== PI 39:3 ==

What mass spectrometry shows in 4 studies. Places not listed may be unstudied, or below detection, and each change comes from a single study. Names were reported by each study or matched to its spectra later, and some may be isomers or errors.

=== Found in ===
* HEK293 cells (Homo sapiens) [1 study]
* A375 cells (Homo sapiens) [1 study]
* MIA PaCa-2 cells (Homo sapiens) [1 study]
* adrenal gland (Mus musculus) [1 study]
* heart (Mus musculus) [1 study]

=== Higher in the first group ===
* ranolazine vs no ranolazine, in vemurafenib-resistant cells, in human A375 melanoma cells: 2.8× (n=4)
* Fads2 knockout vs wild type, in adrenal gland of 8-10 week old male C57BL/6J mice: 9.8× (n=3)

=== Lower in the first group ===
* vemurafenib-resistant vs parental, in human A375 melanoma cells: 5.1× (n=4)
* high fat diet vs control diet, in CHCHD10 S55L heterozygous mice, in heart of 75-day-old mice: 2.9× (n=8)